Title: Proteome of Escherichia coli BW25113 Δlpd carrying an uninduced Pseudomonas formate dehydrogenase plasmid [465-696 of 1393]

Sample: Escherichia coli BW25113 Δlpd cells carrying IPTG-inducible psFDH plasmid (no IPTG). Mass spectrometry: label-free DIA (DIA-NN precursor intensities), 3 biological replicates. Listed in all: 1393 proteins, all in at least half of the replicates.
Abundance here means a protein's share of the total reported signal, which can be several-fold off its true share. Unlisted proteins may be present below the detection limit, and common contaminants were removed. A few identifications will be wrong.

{"gene_name": "ybiB", "protein": "Uncharacterized protein YbiB", "abundance (%)": 0.037}
{"gene_name": "rnb", "protein": "Exoribonuclease 2", "abundance (%)": 0.036}
{"gene_name": "deoA", "protein": "Thymidine phosphorylase", "abundance (%)": 0.036}
{"gene_name": "rmlA1", "protein": "Glucose-1-phosphate thymidylyltransferase 1", "abundance (%)": 0.036}
{"gene_name": "folE", "protein": "GTP cyclohydrolase 1", "abundance (%)": 0.035}
{"gene_name": "purH", "protein": "Bifunctional purine biosynthesis protein PurH", "abundance (%)": 0.035}
{"gene_name": "rpoZ", "protein": "DNA-directed RNA polymerase subunit omega", "abundance (%)": 0.035}
{"gene_name": "hemL", "protein": "Glutamate-1-semialdehyde 2,1-aminomutase", "abundance (%)": 0.035}
{"gene_name": "fhuA", "protein": "Ferrichrome-iron receptor", "abundance (%)": 0.035}
{"gene_name": "dadA", "protein": "D-amino acid dehydrogenase small subunit", "abundance (%)": 0.035}
{"gene_name": "nfuA", "protein": "Fe/S biogenesis protein NfuA", "abundance (%)": 0.035}
{"gene_name": "accC", "protein": "Biotin carboxylase", "abundance (%)": 0.035}
{"gene_name": "aroG", "protein": "Phospho-2-dehydro-3-deoxyheptonate aldolase, Phe-sensitive", "abundance (%)": 0.034}
{"gene_name": "ydcJ", "protein": "Uncharacterized protein YdcJ", "abundance (%)": 0.034}
{"gene_name": "mdoH", "protein": "Glucans biosynthesis glucosyltransferase H", "abundance (%)": 0.034}
{"gene_name": "hinT", "protein": "HIT-like protein HinT", "abundance (%)": 0.034}
{"gene_name": "bamB", "protein": "Outer membrane protein assembly factor BamB", "abundance (%)": 0.034}
{"gene_name": "fbp", "protein": "Fructose-1,6-bisphosphatase class 1", "abundance (%)": 0.034}
{"gene_name": "yjgR", "protein": "Uncharacterized protein YjgR", "abundance (%)": 0.034}
{"gene_name": "exbB", "protein": "Biopolymer transport protein ExbB", "abundance (%)": 0.033}
{"gene_name": "bglA", "protein": "6-phospho-beta-glucosidase BglA", "abundance (%)": 0.033}
{"gene_name": "trpS", "protein": "Tryptophan--tRNA ligase", "abundance (%)": 0.033}
{"gene_name": "dksA", "protein": "RNA polymerase-binding transcription factor DksA", "abundance (%)": 0.033}
{"gene_name": "degP", "protein": "Periplasmic serine endoprotease DegP", "abundance (%)": 0.033}
{"gene_name": "pspA", "protein": "Phage shock protein A", "abundance (%)": 0.032}
{"gene_name": "bcp", "protein": "Putative peroxiredoxin bcp", "abundance (%)": 0.032}
{"gene_name": "ydhR", "protein": "Putative monooxygenase YdhR", "abundance (%)": 0.032}
{"gene_name": "gadC", "protein": "Probable glutamate/gamma-aminobutyrate antiporter", "abundance (%)": 0.032}
{"gene_name": "hemC", "protein": "Porphobilinogen deaminase", "abundance (%)": 0.032}
{"gene_name": "dacA", "protein": "D-alanyl-D-alanine carboxypeptidase DacA", "abundance (%)": 0.032}
{"gene_name": "yccU", "protein": "Uncharacterized protein YccU", "abundance (%)": 0.032}
{"gene_name": "rpsL", "protein": "30S ribosomal protein S12", "abundance (%)": 0.032}
{"gene_name": "sufC", "protein": "Probable ATP-dependent transporter SufC", "abundance (%)": 0.032}
{"gene_name": "minE", "protein": "Cell division topological specificity factor", "abundance (%)": 0.032}
{"gene_name": "tsx", "protein": "Nucleoside-specific channel-forming protein tsx", "abundance (%)": 0.031}
{"gene_name": "glyQ", "protein": "Glycine--tRNA ligase alpha subunit", "abundance (%)": 0.031}
{"gene_name": "YLESNGHTLVVTSDK", "protein": "Formate dehydrogenase", "abundance (%)": 0.031}
{"gene_name": "yeeX", "protein": "UPF0265 protein YeeX", "abundance (%)": 0.031}
{"gene_name": "purT", "protein": "Phosphoribosylglycinamide formyltransferase 2", "abundance (%)": 0.031}
{"gene_name": "slt", "protein": "Soluble lytic murein transglycosylase", "abundance (%)": 0.03}
{"gene_name": "yghA", "protein": "Uncharacterized oxidoreductase YghA", "abundance (%)": 0.03}
{"gene_name": "hpf", "protein": "Ribosome hibernation promoting factor", "abundance (%)": 0.03}
{"gene_name": "ssb", "protein": "Single-stranded DNA-binding protein", "abundance (%)": 0.03}
{"gene_name": "alaC", "protein": "Glutamate-pyruvate aminotransferase AlaC", "abundance (%)": 0.03}
{"gene_name": "trxB", "protein": "Thioredoxin reductase", "abundance (%)": 0.03}
{"gene_name": "lpp", "protein": "Major outer membrane lipoprotein Lpp", "abundance (%)": 0.03}
{"gene_name": "yieF", "protein": "Uncharacterized protein YieF", "abundance (%)": 0.03}
{"gene_name": "fur", "protein": "Ferric uptake regulation protein", "abundance (%)": 0.03}
{"gene_name": "dnaJ", "protein": "Chaperone protein DnaJ", "abundance (%)": 0.03}
{"gene_name": "yedP", "protein": "Putative mannosyl-3-phosphoglycerate phosphatase", "abundance (%)": 0.03}
{"gene_name": "galM", "protein": "Aldose 1-epimerase", "abundance (%)": 0.03}
{"gene_name": "ptsG", "protein": "PTS system glucose-specific EIICB component", "abundance (%)": 0.03}
{"gene_name": "rpmB", "protein": "50S ribosomal protein L28", "abundance (%)": 0.03}
{"gene_name": "ychN", "protein": "Protein YchN", "abundance (%)": 0.03}
{"gene_name": "cysQ", "protein": "3'(2'),5'-bisphosphate nucleotidase CysQ", "abundance (%)": 0.03}
{"gene_name": "pyrG", "protein": "CTP synthase", "abundance (%)": 0.03}
{"gene_name": "ppk", "protein": "Polyphosphate kinase", "abundance (%)": 0.03}
{"gene_name": "hemX", "protein": "Putative uroporphyrinogen-III C-methyltransferase", "abundance (%)": 0.03}
{"gene_name": "pssA", "protein": "CDP-diacylglycerol--serine O-phosphatidyltransferase", "abundance (%)": 0.029}
{"gene_name": "yajC", "protein": "UPF0092 membrane protein YajC", "abundance (%)": 0.029}
{"gene_name": "infA", "protein": "Translation initiation factor IF-1", "abundance (%)": 0.029}
{"gene_name": "fadE", "protein": "Acyl-coenzyme A dehydrogenase", "abundance (%)": 0.029}
{"gene_name": "dcyD", "protein": "D-cysteine desulfhydrase", "abundance (%)": 0.029}
{"gene_name": "nagB", "protein": "Glucosamine-6-phosphate deaminase", "abundance (%)": 0.029}
{"gene_name": "kdgR", "protein": "Transcriptional regulator KdgR", "abundance (%)": 0.029}
{"gene_name": "thiD", "protein": "Hydroxymethylpyrimidine/phosphomethylpyrimidine kinase", "abundance (%)": 0.029}
{"gene_name": "ygaM", "protein": "Uncharacterized protein YgaM", "abundance (%)": 0.029}
{"gene_name": "rpe", "protein": "Ribulose-phosphate 3-epimerase", "abundance (%)": 0.029}
{"gene_name": "yfiQ", "protein": "Uncharacterized protein YfiQ", "abundance (%)": 0.029}
{"gene_name": "ybhC", "protein": "Putative acyl-CoA thioester hydrolase YbhC", "abundance (%)": 0.028}
{"gene_name": "yodD", "protein": "Uncharacterized protein YodD", "abundance (%)": 0.028}
{"gene_name": "gor", "protein": "Glutathione reductase", "abundance (%)": 0.028}
{"gene_name": "gnsB", "protein": "Protein GnsB", "abundance (%)": 0.028}
{"gene_name": "ribC", "protein": "Riboflavin synthase", "abundance (%)": 0.028}
{"gene_name": "yibF", "protein": "Uncharacterized GST-like protein YibF", "abundance (%)": 0.028}
{"gene_name": "yhiI", "protein": "Uncharacterized protein YhiI", "abundance (%)": 0.028}
{"gene_name": "lptB", "protein": "Lipopolysaccharide export system ATP-binding protein LptB", "abundance (%)": 0.028}
{"gene_name": "frdA", "protein": "Fumarate reductase flavoprotein subunit", "abundance (%)": 0.028}
{"gene_name": "fic", "protein": "Probable adenosine monophosphate-protein transferase fic", "abundance (%)": 0.027}
{"gene_name": "yjgA", "protein": "UPF0307 protein YjgA", "abundance (%)": 0.027}
{"gene_name": "lsrF", "protein": "Uncharacterized aldolase LsrF", "abundance (%)": 0.027}
{"gene_name": "stpA", "protein": "DNA-binding protein StpA", "abundance (%)": 0.027}
{"gene_name": "ycfP", "protein": "UPF0227 protein YcfP", "abundance (%)": 0.027}
{"gene_name": "lpoB", "protein": "Penicillin-binding protein activator LpoB", "abundance (%)": 0.027}
{"gene_name": "araF", "protein": "L-arabinose-binding periplasmic protein", "abundance (%)": 0.027}
{"gene_name": "clpX", "protein": "ATP-dependent Clp protease ATP-binding subunit ClpX", "abundance (%)": 0.027}
{"gene_name": "gcd", "protein": "Quinoprotein glucose dehydrogenase", "abundance (%)": 0.027}
{"gene_name": "cysS", "protein": "Cysteine--tRNA ligase", "abundance (%)": 0.027}
{"gene_name": "mgsA", "protein": "Methylglyoxal synthase", "abundance (%)": 0.027}
{"gene_name": "creA", "protein": "Protein CreA", "abundance (%)": 0.026}
{"gene_name": "manZ", "protein": "Mannose permease IID component", "abundance (%)": 0.026}
{"gene_name": "psd", "protein": "Phosphatidylserine decarboxylase proenzyme", "abundance (%)": 0.026}
{"gene_name": "mtnN", "protein": "5'-methylthioadenosine/S-adenosylhomocysteine nucleosidase", "abundance (%)": 0.026}
{"gene_name": "lolB", "protein": "Outer-membrane lipoprotein LolB", "abundance (%)": 0.026}
{"gene_name": "acrB", "protein": "Multidrug efflux pump subunit AcrB", "abundance (%)": 0.026}
{"gene_name": "rpsT", "protein": "30S ribosomal protein S20", "abundance (%)": 0.026}
{"gene_name": "obgE", "protein": "", "abundance (%)": 0.026}
{"gene_name": "zipA", "protein": "Cell division protein ZipA", "abundance (%)": 0.026}
{"gene_name": "rapA", "protein": "RNA polymerase-associated protein RapA", "abundance (%)": 0.026}
{"gene_name": "fabZ", "protein": "3-hydroxyacyl-[acyl-carrier-protein] dehydratase FabZ", "abundance (%)": 0.025}
{"gene_name": "yedD", "protein": "Uncharacterized lipoprotein YedD", "abundance (%)": 0.025}
{"gene_name": "trpC", "protein": "Tryptophan biosynthesis protein TrpCF", "abundance (%)": 0.025}
{"gene_name": "tas", "protein": "Protein tas", "abundance (%)": 0.025}
{"gene_name": "selD", "protein": "Selenide, water dikinase", "abundance (%)": 0.025}
{"gene_name": "hisJ", "protein": "Histidine-binding periplasmic protein", "abundance (%)": 0.025}
{"gene_name": "hemB", "protein": "Delta-aminolevulinic acid dehydratase", "abundance (%)": 0.025}
{"gene_name": "thiE", "protein": "Thiamine-phosphate synthase", "abundance (%)": 0.025}
{"gene_name": "fabF", "protein": "3-oxoacyl-[acyl-carrier-protein] synthase 2", "abundance (%)": 0.025}
{"gene_name": "hisC", "protein": "Histidinol-phosphate aminotransferase", "abundance (%)": 0.025}
{"gene_name": "metJ", "protein": "Met repressor", "abundance (%)": 0.025}
{"gene_name": "ygdH", "protein": "LOG family protein YgdH", "abundance (%)": 0.025}
{"gene_name": "actP", "protein": "Cation/acetate symporter ActP", "abundance (%)": 0.025}
{"gene_name": "dkgB", "protein": "2,5-diketo-D-gluconic acid reductase B", "abundance (%)": 0.025}
{"gene_name": "kdsB", "protein": "3-deoxy-manno-octulosonate cytidylyltransferase", "abundance (%)": 0.025}
{"gene_name": "aceK", "protein": "Isocitrate dehydrogenase kinase/phosphatase", "abundance (%)": 0.024}
{"gene_name": "ligA", "protein": "DNA ligase", "abundance (%)": 0.024}
{"gene_name": "fadI", "protein": "3-ketoacyl-CoA thiolase", "abundance (%)": 0.024}
{"gene_name": "hycE", "protein": "Formate hydrogenlyase subunit 5", "abundance (%)": 0.024}
{"gene_name": "pepT", "protein": "Peptidase T", "abundance (%)": 0.024}
{"gene_name": "glpK", "protein": "Glycerol kinase", "abundance (%)": 0.024}
{"gene_name": "accB", "protein": "Biotin carboxyl carrier protein of acetyl-CoA carboxylase", "abundance (%)": 0.024}
{"gene_name": "fre", "protein": "NAD(P)H-flavin reductase", "abundance (%)": 0.024}
{"gene_name": "yfbT", "protein": "Sugar phosphatase YfbT", "abundance (%)": 0.024}
{"gene_name": "fadD", "protein": "Long-chain-fatty-acid--CoA ligase", "abundance (%)": 0.024}
{"gene_name": "engB", "protein": "Probable GTP-binding protein EngB", "abundance (%)": 0.024}
{"gene_name": "yfiF", "protein": "Uncharacterized tRNA/rRNA methyltransferase YfiF", "abundance (%)": 0.024}
{"gene_name": "uxuA", "protein": "Mannonate dehydratase", "abundance (%)": 0.024}
{"gene_name": "potA", "protein": "Spermidine/putrescine import ATP-binding protein PotA", "abundance (%)": 0.024}
{"gene_name": "srmB", "protein": "ATP-dependent RNA helicase SrmB", "abundance (%)": 0.023}
{"gene_name": "gpsA", "protein": "Glycerol-3-phosphate dehydrogenase", "abundance (%)": 0.023}
{"gene_name": "cmk", "protein": "Cytidylate kinase", "abundance (%)": 0.023}
{"gene_name": "trpA", "protein": "Tryptophan synthase alpha chain", "abundance (%)": 0.023}
{"gene_name": "efp", "protein": "Elongation factor P", "abundance (%)": 0.023}
{"gene_name": "bamD", "protein": "Outer membrane protein assembly factor BamD", "abundance (%)": 0.023}
{"gene_name": "fadJ", "protein": "Fatty acid oxidation complex subunit alpha", "abundance (%)": 0.023}
{"gene_name": "gshB", "protein": "Glutathione synthetase", "abundance (%)": 0.023}
{"gene_name": "pdxJ", "protein": "Pyridoxine 5'-phosphate synthase", "abundance (%)": 0.023}
{"gene_name": "yceF", "protein": "Maf-like protein YceF", "abundance (%)": 0.023}
{"gene_name": "yraP", "protein": "Uncharacterized protein YraP", "abundance (%)": 0.023}
{"gene_name": "cra", "protein": "Catabolite repressor/activator", "abundance (%)": 0.023}
{"gene_name": "rpsU", "protein": "30S ribosomal protein S21", "abundance (%)": 0.023}
{"gene_name": "manA", "protein": "Mannose-6-phosphate isomerase", "abundance (%)": 0.023}
{"gene_name": "ppiA", "protein": "Peptidyl-prolyl cis-trans isomerase A", "abundance (%)": 0.023}
{"gene_name": "moaE", "protein": "Molybdopterin synthase catalytic subunit", "abundance (%)": 0.023}
{"gene_name": "ilvI", "protein": "Acetolactate synthase isozyme 3 large subunit", "abundance (%)": 0.023}
{"gene_name": "ybiC", "protein": "Uncharacterized oxidoreductase YbiC", "abundance (%)": 0.023}
{"gene_name": "yajG", "protein": "Uncharacterized lipoprotein YajG", "abundance (%)": 0.023}
{"gene_name": "yhbJ", "protein": "UPF0042 nucleotide-binding protein YhbJ", "abundance (%)": 0.022}
{"gene_name": "yoaB", "protein": "RutC family protein YoaB", "abundance (%)": 0.022}
{"gene_name": "frmA", "protein": "S-(hydroxymethyl)glutathione dehydrogenase", "abundance (%)": 0.022}
{"gene_name": "ybdR", "protein": "Uncharacterized zinc-type alcohol dehydrogenase-like protein YbdR", "abundance (%)": 0.022}
{"gene_name": "thiB", "protein": "Thiamine-binding periplasmic protein", "abundance (%)": 0.022}
{"gene_name": "ubiD", "protein": "3-octaprenyl-4-hydroxybenzoate carboxy-lyase", "abundance (%)": 0.022}
{"gene_name": "ubiF", "protein": "2-octaprenyl-3-methyl-6-methoxy-1,4-benzoquinol hydroxylase", "abundance (%)": 0.022}
{"gene_name": "cpxP", "protein": "Periplasmic protein CpxP", "abundance (%)": 0.022}
{"gene_name": "ucpA", "protein": "Oxidoreductase UcpA", "abundance (%)": 0.022}
{"gene_name": "ltaE", "protein": "Low specificity L-threonine aldolase", "abundance (%)": 0.022}
{"gene_name": "csiD", "protein": "Protein CsiD", "abundance (%)": 0.022}
{"gene_name": "yejK", "protein": "Nucleoid-associated protein YejK", "abundance (%)": 0.022}
{"gene_name": "malP", "protein": "Maltodextrin phosphorylase", "abundance (%)": 0.022}
{"gene_name": "spy", "protein": "Spheroplast protein Y", "abundance (%)": 0.022}
{"gene_name": "secB", "protein": "Protein-export protein SecB", "abundance (%)": 0.022}
{"gene_name": "trpE", "protein": "Anthranilate synthase component 1", "abundance (%)": 0.021}
{"gene_name": "nuoF", "protein": "NADH-quinone oxidoreductase subunit F", "abundance (%)": 0.021}
{"gene_name": "lepB", "protein": "Signal peptidase I", "abundance (%)": 0.021}
{"gene_name": "xseB", "protein": "Exodeoxyribonuclease 7 small subunit", "abundance (%)": 0.021}
{"gene_name": "yaiA", "protein": "Uncharacterized protein YaiA", "abundance (%)": 0.021}
{"gene_name": "nadC", "protein": "Nicotinate-nucleotide pyrophosphorylase [carboxylating]", "abundance (%)": 0.021}
{"gene_name": "yggL", "protein": "Uncharacterized protein YggL", "abundance (%)": 0.021}
{"gene_name": "carA", "protein": "Carbamoyl-phosphate synthase small chain", "abundance (%)": 0.021}
{"gene_name": "def", "protein": "Peptide deformylase", "abundance (%)": 0.021}
{"gene_name": "elbB", "protein": "Enhancing lycopene biosynthesis protein 2", "abundance (%)": 0.021}
{"gene_name": "narL", "protein": "Nitrate/nitrite response regulator protein NarL", "abundance (%)": 0.021}
{"gene_name": "secD", "protein": "Protein translocase subunit SecD", "abundance (%)": 0.021}
{"gene_name": "yjdC", "protein": "HTH-type transcriptional regulator YjdC", "abundance (%)": 0.02}
{"gene_name": "cdd", "protein": "Cytidine deaminase", "abundance (%)": 0.02}
{"gene_name": "nuoB", "protein": "NADH-quinone oxidoreductase subunit B", "abundance (%)": 0.02}
{"gene_name": "atpC", "protein": "ATP synthase epsilon chain", "abundance (%)": 0.02}
{"gene_name": "wzzB", "protein": "Chain length determinant protein", "abundance (%)": 0.02}
{"gene_name": "ybbN", "protein": "Uncharacterized protein YbbN", "abundance (%)": 0.02}
{"gene_name": "fmt", "protein": "Methionyl-tRNA formyltransferase", "abundance (%)": 0.02}
{"gene_name": "rpmE", "protein": "50S ribosomal protein L31", "abundance (%)": 0.02}
{"gene_name": "dhaK", "protein": "PTS-dependent dihydroxyacetone kinase, dihydroxyacetone-binding subunit DhaK", "abundance (%)": 0.02}
{"gene_name": "yciF", "protein": "Protein YciF", "abundance (%)": 0.02}
{"gene_name": "ybgI", "protein": "Putative GTP cyclohydrolase 1 type 2", "abundance (%)": 0.019}
{"gene_name": "purM", "protein": "Phosphoribosylformylglycinamidine cyclo-ligase", "abundance (%)": 0.019}
{"gene_name": "cysE", "protein": "Serine acetyltransferase", "abundance (%)": 0.019}
{"gene_name": "rseB", "protein": "Sigma-E factor regulatory protein RseB", "abundance (%)": 0.019}
{"gene_name": "wbbI", "protein": "Beta-1,6-galactofuranosyltransferase WbbI", "abundance (%)": 0.019}
{"gene_name": "yiiM", "protein": "Protein YiiM", "abundance (%)": 0.019}
{"gene_name": "corA", "protein": "Magnesium transport protein CorA", "abundance (%)": 0.019}
{"gene_name": "aroK", "protein": "Shikimate kinase 1", "abundance (%)": 0.019}
{"gene_name": "dppF", "protein": "Dipeptide transport ATP-binding protein DppF", "abundance (%)": 0.019}
{"gene_name": "astC", "protein": "Succinylornithine transaminase", "abundance (%)": 0.019}
{"gene_name": "dcrB", "protein": "Protein DcrB", "abundance (%)": 0.019}
{"gene_name": "mak", "protein": "Fructokinase", "abundance (%)": 0.019}
{"gene_name": "nfi", "protein": "Endonuclease V", "abundance (%)": 0.019}
{"gene_name": "apt", "protein": "Adenine phosphoribosyltransferase", "abundance (%)": 0.019}
{"gene_name": "nusB", "protein": "N utilization substance protein B", "abundance (%)": 0.019}
{"gene_name": "mdoD", "protein": "Glucans biosynthesis protein D", "abundance (%)": 0.018}
{"gene_name": "iscR", "protein": "HTH-type transcriptional regulator IscR", "abundance (%)": 0.018}
{"gene_name": "ytfJ", "protein": "Uncharacterized protein YtfJ", "abundance (%)": 0.018}
{"gene_name": "ilvN", "protein": "Acetolactate synthase isozyme 1 small subunit", "abundance (%)": 0.018}
{"gene_name": "artJ", "protein": "ABC transporter arginine-binding protein 1", "abundance (%)": 0.018}
{"gene_name": "mppA", "protein": "Periplasmic murein peptide-binding protein", "abundance (%)": 0.018}
{"gene_name": "purU", "protein": "Formyltetrahydrofolate deformylase", "abundance (%)": 0.018}
{"gene_name": "ldcC", "protein": "Lysine decarboxylase, constitutive", "abundance (%)": 0.018}
{"gene_name": "prfC", "protein": "Peptide chain release factor 3", "abundance (%)": 0.018}
{"gene_name": "ysgA", "protein": "Putative carboxymethylenebutenolidase", "abundance (%)": 0.018}
{"gene_name": "rsmH", "protein": "Ribosomal RNA small subunit methyltransferase H", "abundance (%)": 0.018}
{"gene_name": "slyA", "protein": "Transcriptional regulator SlyA", "abundance (%)": 0.018}
{"gene_name": "tldD", "protein": "Protein TldD", "abundance (%)": 0.018}
{"gene_name": "mlaA", "protein": "Probable phospholipid-binding lipoprotein MlaA", "abundance (%)": 0.018}
{"gene_name": "yjbR", "protein": "Uncharacterized protein YjbR", "abundance (%)": 0.018}
{"gene_name": "pyrH", "protein": "Uridylate kinase", "abundance (%)": 0.018}
{"gene_name": "folD", "protein": "Bifunctional protein FolD", "abundance (%)": 0.018}
{"gene_name": "ydcF", "protein": "Protein YdcF", "abundance (%)": 0.018}
{"gene_name": "gpmI", "protein": "2,3-bisphosphoglycerate-independent phosphoglycerate mutase", "abundance (%)": 0.018}
{"gene_name": "mipA", "protein": "MltA-interacting protein", "abundance (%)": 0.018}
{"gene_name": "msrC", "protein": "Free methionine-R-sulfoxide reductase", "abundance (%)": 0.018}
{"gene_name": "dppD", "protein": "Dipeptide transport ATP-binding protein DppD", "abundance (%)": 0.017}
{"gene_name": "argD", "protein": "Acetylornithine/succinyldiaminopimelate aminotransferase", "abundance (%)": 0.017}
{"gene_name": "ycaR", "protein": "UPF0434 protein YcaR", "abundance (%)": 0.017}
{"gene_name": "yhbO", "protein": "Protein YhbO", "abundance (%)": 0.017}
{"gene_name": "yifE", "protein": "UPF0438 protein YifE", "abundance (%)": 0.017}
{"gene_name": "orn", "protein": "Oligoribonuclease", "abundance (%)": 0.017}
{"gene_name": "otsB", "protein": "Trehalose-6-phosphate phosphatase", "abundance (%)": 0.017}
{"gene_name": "ilvH", "protein": "Acetolactate synthase isozyme 3 small subunit", "abundance (%)": 0.017}
{"gene_name": "pntB", "protein": "NAD(P) transhydrogenase subunit beta", "abundance (%)": 0.017}
{"gene_name": "yqiC", "protein": "Uncharacterized protein YqiC", "abundance (%)": 0.017}
{"gene_name": "ilvB", "protein": "Acetolactate synthase isozyme 1 large subunit", "abundance (%)": 0.017}
{"gene_name": "hslO", "protein": "33 kDa chaperonin", "abundance (%)": 0.017}